## Serbp1 SERPINE1 mRNA-binding protein 1 in Rattus norvegicus [Q6AXS5]

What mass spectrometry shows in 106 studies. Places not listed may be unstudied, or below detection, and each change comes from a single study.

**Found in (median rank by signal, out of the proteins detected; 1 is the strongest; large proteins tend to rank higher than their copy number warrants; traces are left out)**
R28 cells — #85 of 4200 (1 study)
heart primordium — #280 of 7200 (1 study)
INS-1 cells — #280 of 5000 (1 study)
thymus — #270 of 3800 (1 study)
INS-1 832/13 cells — #260 of 3200 (1 study)
RCS cells — #280 of 3400 (1 study)
cultured neuronal cells — #400 of 6300 (1 study)
cardiac fibroblasts — #280 of 2800 (1 study)
cardiomyocytes — #310 of 3500 (4 studies, 270 to 440)
spleen — #270 of 2600 (1 study)
bone marrow mesenchymal stromal cells — #520 of 7300 (1 study)
INS-1E cells — #490 of 6300 (2 studies, 410 to 570)
astrocytes — #320 of 2200 (2 studies, 220 to 420)
primitive heart tube — #600 of 7100 (1 study)
atrial cardiomyocytes — #480 of 4400 (1 study)
cortical neurons — #420 of 3300 (2 studies, 410 to 430)
submandibular gland — #550 of 4700 (1 study)
retina — #230 of 690 (1 study)
neurointermediate lobe of pituitary — #900 of 7400 (2 studies, 820 to 970)
bronchoalveolar lavage fluid — #240 of 470 (1 study)
plantaris muscle — #360 of 1100 (1 study)
ovary — #550 of 2400 (1 study)
cardiomyocyte-neuron co-culture — #560 of 2500 (1 study)
heart — #620 of 3100 (12 studies, middle half 400 to 830)
heart ventricle — #560 of 2100 (1 study)
right ventricle — #680 of 3200 (2 studies, 530 to 830)
kidney tubules — #930 of 5900 (1 study)
right atrium — #930 of 5700 (1 study)
left ventricle — #940 of 5400 (1 study)
C6 cells — #410 of 1100 (2 studies, 360 to 470)
PC12 cells — #810 of 3600 (3 studies, 540 to 1400)
cerebellar white matter — #980 of 4900 (1 study)
cerebellum molecular layer — #1000 of 5100 (1 study)
medial prefrontal cortex — #950 of 4500 (1 study)
lateral septum — #880 of 3800 (1 study)
skeletal muscle — #750 of 2600 (2 studies, 460 to 1000)
visual cortex — #670 of 1900 (1 study)
left atrium — #1200 of 5600 (1 study)
colon — #680 of 1800 (1 study)
glomerulus — #1300 of 6200 (1 study)
heart left ventricle — #940 of 3300 (4 studies, 760 to 1100)
blood — #630 of 1400 (1 study)
muscle — #650 of 1400 (1 study)
kidney — #1100 of 4000 (6 studies, 780 to 1400)
hippocampus — #1100 of 4200 (10 studies, middle half 950 to 1300)
oligodendrocyte precursor cells — #1000 of 3400 (1 study)
testis — #980 of 3000 (4 studies, 760 to 1300)
liver — #1000 of 3300 (13 studies, middle half 720 to 1700)
ependymal cells — #610 of 1100 (1 study)
skin — #530 of 780 (1 study)
lung — #1400 of 5100 (3 studies, 730 to 1400)
primary hepatocytes — #930 of 2200 (1 study)
medial amygdala — #1400 of 4500 (1 study)
neocortex — #1200 of 3300 (1 study)
brain — #1100 of 3000 (8 studies, middle half 620 to 1400)
spermatids — #1400 of 4200 (1 study)
spermatocytes — #1400 of 4300 (1 study)
NR8383 macrophages — #800 of 1300 (1 study)
NR8383 cells — #1400 of 3700 (2 studies, 700 to 2000)
trigeminal ganglion — #1700 of 4800 (1 study)
spinal dorsal horn — #1100 of 1700 (1 study)
nucleus accumbens — #2000 of 5900 (2 studies, 1800 to 2300)
Sertoli cells — #1800 of 4400 (1 study)
spinal cord — #2100 of 5500 (4 studies, 710 to 2700)
frontal cortex — #2500 of 5800 (2 studies, 1700 to 3200)

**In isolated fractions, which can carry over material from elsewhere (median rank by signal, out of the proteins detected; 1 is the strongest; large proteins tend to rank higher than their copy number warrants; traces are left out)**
L6 myoblasts, membranes — #90 of 6200 (1 study)
INS-1E cells, membranes — #300 of 9300 (1 study)
INS-1E cells, nucleus — #540 of 9300 (1 study)
right ventricle, mitochondria — #330 of 2500 (1 study)
INS-1E cells, cytoplasm — #570 of 6800 (1 study)
cultured neuronal cells, culture medium — #410 of 2900 (1 study)
PC12 cells, culture medium — #460 of 1900 (1 study)
liver, microsomes — #1500 of 5400 (1 study)

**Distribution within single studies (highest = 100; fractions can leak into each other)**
spleen 100, skeletal muscle 57, liver 56, heart 47, down to brain 26
fractions of INS-1E cells: membranes 100, nucleus 86, cytoplasm 67, whole 46

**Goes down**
3 days of differentiation vs undifferentiated myoblasts, in membrane-enriched fraction of rat L6 myoblast cell line differentiated into myotubes: 1.3x (n=3)
morphine (10 mg/kg daily, 10 days) vs saline control, in liver microsomal fraction of adult male Wistar rats: 2.1x (n=3)

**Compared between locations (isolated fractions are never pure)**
synaptic vesicle fraction vs synaptosome fraction, in Rattus norvegicus brain: 2.1x higher (n=3)
brain vs liver, in Rattus norvegicus: 1.6x lower (n=3)
defect callus with scaffold vs contralateral bone, diabetic rats, 21 days, in femoral bone tissue of rats: 2.1x higher (n=4)
membrane fraction vs total lysate, in Rattus norvegicus INS-1E cells: 1.7x higher (n=3)
nucleus vs total lysate, in Rattus norvegicus INS-1E cells: 1.7x higher (n=3)
liver vs brain, in Rattus norvegicus: 2x higher (n=8, technical repeats)

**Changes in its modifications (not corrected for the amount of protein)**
S203 phosphorylation (Q6AXS5): hyperosmotic stress vs untreated, in differentiated rat L6 myotubes: 10x higher (n=3)
S243 phosphorylation (Q6AXS5): DNP vs untreated, in differentiated rat L6 myotubes: 3.1x higher (n=4)
S243 phosphorylation (Q6AXS5): aripiprazole vs untreated, in differentiated rat L6 myotubes: 1.7x higher (n=4)
S243 phosphorylation (Q6AXS5): thapsigargin vs untreated, in differentiated rat L6 myotubes: 3.1x higher (n=4)
S327 phosphorylation (Q6AXS5): thapsigargin vs untreated, in differentiated rat L6 myotubes: quantified only in thapsigargin (n=4)
S329 phosphorylation (Q6AXS5): thapsigargin vs untreated, in differentiated rat L6 myotubes: 7.2x higher (n=4)
S63 phosphorylation (Q6AXS5): hyperosmotic stress vs untreated, in differentiated rat L6 myotubes: 3.2x higher (n=3)